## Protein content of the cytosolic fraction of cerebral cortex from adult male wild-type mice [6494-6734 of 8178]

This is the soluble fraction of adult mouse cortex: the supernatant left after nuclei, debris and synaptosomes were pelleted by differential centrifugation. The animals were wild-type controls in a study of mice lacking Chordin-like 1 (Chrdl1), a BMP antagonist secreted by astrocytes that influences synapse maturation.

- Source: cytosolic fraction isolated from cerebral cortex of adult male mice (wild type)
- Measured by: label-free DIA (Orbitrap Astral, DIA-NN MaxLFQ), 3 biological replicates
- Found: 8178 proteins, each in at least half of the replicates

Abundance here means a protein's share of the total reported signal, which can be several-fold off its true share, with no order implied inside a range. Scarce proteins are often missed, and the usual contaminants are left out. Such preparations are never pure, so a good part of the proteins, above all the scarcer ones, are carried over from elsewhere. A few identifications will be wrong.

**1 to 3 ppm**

| symbol | protein id | known location |
| --- | --- | --- |
| 1500009L16Rik | 1500009L16Rik |  |
| 6330403K07Rik | 6330403K07Rik |  |
| Abca3 | Q8R420 | endosome and multivesicular body membrane |
| Abcb6 | Q9DC29 | cell membrane and mitochondrion |
| Abcc4 | E9Q236 | basolateral cell membrane and apical cell membrane |
| Abcg4 | Q91WA9 | cell membrane and cytoplasmic vesicle membrane |
| Acvr1 | P37172 | membrane |
| Adipor1 | Q91VH1 | cell membrane |
| Ahnak2 | Ahnak2 |  |
| Akap11 | Akap11 |  |
| Akr1c18 | Q8K023 | cytoplasm |
| Alpl | P09242 | cell membrane and extracellular vesicle membrane |
| Amot | Q8VHG2 | cell junction and tight junction |
| Anks1a | P59672 | cytoplasm and cell projection |
| Ano3 | A2AHL1 | cell membrane |
| Apoa2 | P09813 | secreted |
| Arhgap27 | A2AB59 | cytoplasm and membrane |
| Arhgef26 | Arhgef26 |  |
| Asb13 | Q8VBX0 |  |
| Atg14 | Q8CDJ3 | cytoplasm and endoplasmic reticulum |
| Atg4d | Q8BGV9 | cytoplasm and mitochondrion |
| Atp11c | Q9QZW0 | cell membrane and endoplasmic reticulum |
| B3galt6 | Q91Z92 | Golgi |
| B630019K06Rik | B630019K06Rik |  |
| Bcam | Q9R069 | cell membrane |
| Bcl9l | Q67FY2 | nucleus |
| Bet1l | O35153 | Golgi |
| Bloc1s2 | Q9CWG9 | cytoplasm and cytoskeleton |
| Bod1l | E9Q6J5 | chromosome |
| Borcs8 | Q9D6Y4 | lysosome |
| C1ql2 | Q8CFR0 | secreted |
| C5 | P06684 | secreted and target cell membrane |
| C8b | Q8BH35 | secreted and target cell membrane |
| C8g | Q8VCG4 | secreted and target cell membrane |
| Ca3 | P16015 | cytoplasm |
| Cables1 | Q9ESJ1 | nucleus and cytoplasm |
| Capn15 | Q9JLG8 |  |
| Ccdc120 | A2AEV7 | cytoplasm and cytoskeleton |
| Ccdc32 | Q8BS39 | membrane and coated pit |
| Cemip2 | Q5FWI3 | cell membrane |
| Cetn2 | Q9R1K9 | cytoplasm and cytoskeleton |
| Cfap298 | Q8BL95 | cytoplasm and cytoskeleton |
| Chml | Q9QZD5 | cytoplasm and cytosol |
| Chrm4 | P32211 | cell membrane and postsynaptic cell membrane |
| Chst1 | Q9EQC0 | Golgi |
| Cmtm6 | Q9CZ69 | cell membrane and early endosome membrane |
| Cntnap5b | Q0V8T8 | membrane |
| Cntnap5c | Q0V8T7 | membrane |
| Colgalt1 | Q8K297 | endoplasmic reticulum |
| Cpn2 | Q9DBB9 | secreted |
| Creg2 | Q8BGC9 | secreted |
| Cux1 | Cux1 |  |
| Cyp20a1 | Q8BKE6 | membrane |
| Decr2 | Q9WV68 | peroxisome |
| Dhx16 | Dhx16 |  |
| Diablo | Q9JIQ3 | mitochondrion and cytoplasm |
| Dlg5 | E9Q9R9 | cell junction and cell membrane |
| Dnaaf10 | Q8BGF3 | dynein axonemal particle |
| Dnaaf5 | B9EJR8 | cytoplasm and cytoplasmic granule |
| Dnajc17 | Q91WT4 | cytoplasm and nucleus |
| Dock2 | Q8C3J5 | endomembrane system and cytoplasm |
| Dpagt1 | P42867 | endoplasmic reticulum |
| Dpyd | Q8CHR6 | cytoplasm |
| Drosha | Q5HZJ0 | nucleus and nucleolus |
| Dusp12 | Q9D0T2 | nucleus and cytoplasm |
| Dync2li1 | Q8K0T2 | cytoplasm and cell projection |
| Eif2ak2 | Q03963 | cytoplasm and nucleus |
| Engase | Q8BX80 | cytoplasm and cytosol |
| Enpp1 | P06802 | cell membrane and basolateral cell membrane |
| Ephb1 | Q8CBF3 | cell membrane and early endosome membrane |
| Eps8l2 | Q99K30 | cytoplasm and cell projection |
| Exosc1 | Q9DAA6 | nucleus and nucleolus |
| Exosc5 | Q9CRA8 | nucleus and nucleolus |
| Fam114a1 | Q9D281 | cytoplasm |
| Fam118a | Q91YN1 | membrane |
| Fam20b | Q8VCS3 | Golgi |
| Fam8a1 | Fam8a1 |  |
| Fbxo31 | Q3TQF0 | cytoplasm and cytoskeleton |
| Fcho1 | Q8K285 | membrane and clathrin-coated pit |
| Fnip1 | Q68FD7 | lysosome and cytoplasm |
| Foxo3 | Q9WVH4 | cytoplasm and cytosol |
| Frg1 | P97376 | nucleus and cajal body |
| Fut11 | Q8BHC9 | endoplasmic reticulum |
| Fzd3 | Q61086 | membrane and cell membrane |
| Galnt2 | Q6PB93 | Golgi and secreted |
| Gas6 | Q61592 | secreted |
| Gcfc2 | Q8BKT3 | nucleus and nucleoplasm |
| Gemin7 | Q9CWY4 | nucleus and nucleoplasm |
| Gm20547 | Gm20547 |  |
| Gpr107 | Q8BUV8 | cell membrane and Golgi |
| Gtf2h1 | Q9DBA9 | nucleus |
| Hdac3 | O88895 | nucleus and chromosome |
| Hdac8 | Q8VH37 | nucleus and chromosome |
| Hrh1 | P70174 | cell membrane |
| Hycc1 | Q6P9N1 | cytoplasm and cytosol |
| Icmt | Q9EQK7 | endoplasmic reticulum |
| Ift172 | Q6VH22 | cell projection and cilium |
| Ift56 | Q8BS45 | cell projection and cilium |
| Igf1r | Q60751 | cell membrane |
| Inpp5e | Q9JII1 | cytoplasm and cytoskeleton |
| Isg15 | Q64339 | cytoplasm and secreted |
| Itga3 | Q62470 | cell membrane and cell projection |
| Jak2 | Q62120 | endomembrane system and cytoplasm |
| Kcna3 | P16390 | cell membrane |
| Kcnh3 | Q9WVJ0 | cell membrane |
| Kcnj16 | Q9Z307 | membrane and basolateral cell membrane |
| Kcnj2 | P35561 | cell membrane and sarcolemma |
| Kirrel3 | Q8BR86 | cell membrane and cell projection |
| Klhl12 | Q8BZM0 | cytoplasmic vesicle and copii-coated vesicle |
| Klhl2 | Q8JZP3 | cytoplasm and cytoskeleton |
| Klhl8 | P59280 |  |
| Lemd3 | Q9WU40 | nucleus |
| Lhfpl3 | Q9CTN8 | membrane |
| Lpp | Q8BFW7 | nucleus and cytoplasm |
| Lrp11 | Q8CB67 | membrane |
| Lrp4 | Q8VI56 | cell membrane |
| Lyar | Q08288 | nucleus and nucleolus |
| Mad2l1bp | Q9DCX1 | nucleus and nucleoplasm |
| Man1a1 | P45700 | Golgi |
| Manba | Q8K2I4 | lysosome |
| Map2k3 | O09110 |  |
| Map3k9 | Q3U1V8 |  |
| Mfap3l | Q9D3X9 | cell membrane and nucleus |
| Mfhas1 | Q3V1N1 | cytoplasm |
| Mib2 | Q8R516 | cytoplasm and endosome |
| Mknk1 | O08605 |  |
| Mlh1 | Q9JK91 | nucleus and chromosome |
| Mospd2 | Q9CWP6 | endoplasmic reticulum |
| Mre11 | Q61216 | nucleus and chromosome |
| Mrps11 | Q9DCA2 | mitochondrion |
| Mrps18b | Q99N84 | mitochondrion |
| Mtcl2 | E1U8D0 | secreted and cytoplasm |
| Mtmr14 | Q8VEL2 | cytoplasm |
| Mylk | Q6PDN3 | cytoplasm and cell projection |
| Myo1e | E9Q634 | cytoplasm and cell junction |
| Mzt2 | Q9CQ25 | cytoplasm and cytoskeleton |
| Nadk | P58058 |  |
| Nelfe | P19426 | nucleus and chromosome |
| Neto2 | Q8BNJ6 | cell membrane |
| Neurl1 | Q923S6 | cytoplasm and perinuclear region |
| Nfkb2 | Q9WTK5 | nucleus and cytoplasm |
| Nhlrc3 | Q8CCH2 |  |
| Ninj1 | O70131 | cell membrane and synaptic cell membrane |
| Nlk | O54949 | nucleus and cytoplasm |
| Nr2c2ap | Q3TV70 | nucleus |
| Nr3c2 | Q8VII8 | cytoplasm and nucleus |
| Nsmaf | O35242 |  |
| Nuak1 | Q641K5 | nucleus and cytoplasm |
| Nxn | P97346 | cytoplasm and cytosol |
| Olfm3 | P63056 | secreted and synapse |
| Oprl1 | P35377 | cell membrane and cytoplasmic vesicle |
| Ostc | Q78XF5 | endoplasmic reticulum and membrane |
| P4ha1 | Q60715 | endoplasmic reticulum |
| Palm3 | A2TJV2 | cytoplasm and cell membrane |
| Pan2 | Q8BGF7 | cytoplasm and p-body |
| Pcdh20 | Q8BIZ0 | cell membrane |
| Pdzd2 | Pdzd2 |  |
| Pgpep1 | Q9ESW8 | cytoplasm |
| Pigo | Q9JJI6 | endoplasmic reticulum |
| Plekhb2 | Q9QZC7 | recycling endosome membrane |
| Plekhf1 | Q3TB82 | nucleus and cytoplasm |
| Plekhf2 | Q91WB4 | early endosome membrane and endoplasmic reticulum |
| Plscr4 | P58196 | cell membrane and nucleus |
| Poglut3 | G5E897 | endoplasmic reticulum |
| Ppip5k2 | Q6ZQB6 | cytoplasm and cytosol |
| Ppp4r1 | Q8K2V1 |  |
| Prelp | Q9JK53 | secreted and extracellular space |
| Ptov1 | Q91VU8 | cytoplasm and nucleus |
| Qpct | Q9CYK2 | secreted |
| Rab11fip4 | Q8BQP8 | recycling endosome membrane and cleavage furrow |
| Rab3il1 | Q8VDV3 |  |
| Rabl3 | Q9D4V7 |  |
| Rapgef6 | Rapgef6 |  |
| Rcc1 | Q8VE37 | nucleus and chromosome |
| Ric1 | Q69ZJ7 | cytoplasm and cytosol |
| Rmdn2 | Q8BSE0 | membrane and cytoplasm |
| Rnd3 | P61588 | Golgi |
| Rpp14 | Q9CQH8 | nucleus and nucleolus |
| Rusc1 | Q8BG26 | cytoplasm and nucleus |
| Sash3 | Q8K352 |  |
| Sec14l3 | Sec14l3 |  |
| Selenop | P70274 | secreted |
| Sema6d | Q76KF0 | cell membrane |
| Sergef | Q80YD6 | cytoplasm and nucleus |
| Serinc3 | Q9QZI9 | cell membrane and Golgi |
| Setd6 | Q9CWY3 | nucleus |
| Sft2d2 | Q8VD57 | membrane |
| Sgpp1 | Q9JI99 | endoplasmic reticulum and cell membrane |
| Sike1 | Q9CPR7 | cytoplasm |
| Slc15a2 | Q9ES07 | apical cell membrane and cytoplasmic vesicle |
| Slc22a6 | Q8VC69 | basolateral cell membrane and basal cell membrane |
| Slc25a13 | Q9QXX4 | mitochondrion |
| Slc25a16 | Q8C0K5 | mitochondrion |
| Slc25a35 | Q5SWT3 | mitochondrion |
| Slc25a40 | Q8BGP6 | mitochondrion |
| Slc25a53 | Slc25a53 |  |
| Slc29a1 | Q9JIM1 | basolateral cell membrane and apical cell membrane |
| Slit2 | Q9R1B9 | secreted |
| Smad5 | P97454 | cytoplasm and nucleus |
| Smarcc1 | P97496 | nucleus and cytoplasm |
| Smarce1 | O54941 | nucleus |
| Sntb1 | Q99L88 | cell membrane and sarcolemma |
| Snx8 | Q8CFD4 | early endosome membrane |
| Snx9 | Q91VH2 | cytoplasmic vesicle membrane and cell membrane |
| Sorbs3 | Q9R1Z8 | cell junction and focal adhesion |
| Sowahc | Q8C0J6 |  |
| Spns1 | Q8R0G7 | lysosome |
| Spryd3 | Spryd3 |  |
| Srgap1 | Q91Z69 |  |
| Sst | P60041 | secreted |
| Stk16 | O88697 | cytoplasm and perinuclear region |
| Synj2 | Q9D2G5 | cytoplasm and cell membrane |
| Tab2 | Q99K90 | membrane and endosome membrane |
| Tceal1 | Q921P9 | nucleus |
| Timm21 | Q8CCM6 | mitochondrion |
| Tlcd1 | Q99JT6 | cell membrane |
| Tmem132e | Q6IEE6 | membrane |
| Tmem135 | Q9CYV5 | mitochondrion and peroxisome |
| Tmem169 | Q8BG50 | membrane |
| Tmem198 | Q8BG75 | membrane and cell membrane |
| Tmem260 | Q8BMD6 | endoplasmic reticulum |
| Tmem87b | Q8BKU8 | Golgi |
| Tmod3 | Q9JHJ0 | cytoplasm and cytoskeleton |
| Tor2a | Tor2a |  |
| Tpk1 | Q9R0M5 |  |
| Trmt9b | Q80WQ4 |  |
| Tsen15 | Q8R3W5 | nucleus and nucleolus |
| Tspan14 | Q8QZY6 | cell membrane |
| Ubl3 | Q9Z2M6 | cell membrane |
| Ubtd2 | Q6PGH0 | cytoplasm |
| Unc80 | Q8BLN6 | cell membrane and cell projection |
| Vangl2 | Q91ZD4 | cell membrane |
| Wapl | Q65Z40 | nucleus and chromosome |
| Wars2 | Q9CYK1 | mitochondrion |
| Xab2 | Q9DCD2 | nucleus |
| Zcchc8 | Q9CYA6 | nucleus and nucleoplasm |
| Zfand5 | O88878 | cytoplasm |
| Zfpl1 | Q9DB43 | Golgi |
| Zkscan1 | Q8BGS3 | nucleus |
| Zmym3 | Q9JLM4 | nucleus |
| Zscan18 | Zscan18 |  |